**Salmo salar LOC106604583 – Leukocyte cell-derived chemotaxin-2 isoform X1**

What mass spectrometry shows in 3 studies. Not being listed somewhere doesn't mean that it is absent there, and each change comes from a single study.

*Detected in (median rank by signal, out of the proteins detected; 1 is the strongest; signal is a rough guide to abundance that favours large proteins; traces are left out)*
  blood serum; #120 of 440 (1 study)
  blood plasma; #120 of 370 (1 study)
  pituitary gland; #6500 of 9400 (1 study)